Arabidopsis thaliana NIFU1 NifU-like protein 1, chloroplastic [Q93W77]

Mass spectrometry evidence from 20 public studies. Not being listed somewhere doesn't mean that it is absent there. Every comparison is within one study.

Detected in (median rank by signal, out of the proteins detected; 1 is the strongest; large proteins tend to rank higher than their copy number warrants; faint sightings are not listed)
  seed — no. 970 of 1400 (1 study)
  seedling — no. 2200 of 5400 (8 studies, middle half 1800 to 2700)
  leaf — no. 1900 of 3200 (4 studies, 1200 to 2100)
  shoot — no. 2700 of 5200 (2 studies, 2700 to 2800)
  whole plant — no. 2700 of 4900 (3 studies, 1200 to 3000)

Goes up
  clpc1 mutant vs wild type [seedlings of Arabidopsis thaliana Col-0]: 2.3x (n=3)
  gun1-101 clpc1 double mutant (20 days) vs wild type (11 days) [seedlings of Arabidopsis thaliana Col-0]: 1.9x (n=3)
  24 h white light vs 0 h (etiolated) [whole seedlings of Arabidopsis thaliana Col-0 grown 3 days in the dark]: 1.6x (n=3)
  48 h white light vs 0 h (etiolated) [whole seedlings of Arabidopsis thaliana Col-0 grown 3 days in the dark]: 2.5x (n=3)
  72 h white light vs 0 h (etiolated) [whole seedlings of Arabidopsis thaliana Col-0 grown 3 days in the dark]: 2.6x (n=3)
  96 h white light vs 0 h (etiolated) [whole seedlings of Arabidopsis thaliana Col-0 grown 3 days in the dark]: 2.9x (n=3)

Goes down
  cold (5 °C, 7 days) at low light vs 20 °C at standard light, both with dexamethasone [leaves of hydroponically grown Arabidopsis thaliana plants carrying dexamethasone-inducible HvCKX2 (DEX:CKX)]: 3.2x
  cold (5 °C, 7 days) in the dark vs 20 °C at standard light, both with dexamethasone [leaves of hydroponically grown Arabidopsis thaliana plants carrying dexamethasone-inducible HvCKX2 (DEX:CKX)]: 9.8x
  carbon starvation vs control with carbon [Arabidopsis thaliana Col-0 plants]: 2.1x (n=4)
  nitrogen starvation vs control with nitrogen [Arabidopsis thaliana Col-0 plants]: 2.7x (n=4)
  carbon starvation vs control with carbon, in atg5 knockout [Arabidopsis thaliana plants]: 4.5x (n=4)
  nitrogen starvation vs control with nitrogen, in atg5 knockout [Arabidopsis thaliana plants]: 4.1x (n=4); this study has 4 more such comparisons

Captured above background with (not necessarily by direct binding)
  NFU1-GFP pull-down vs GFP alone [anti-GFP pull-downs from 14-day-old Arabidopsis thaliana seedlings]: quantified only in NFU1-GFP (n=4)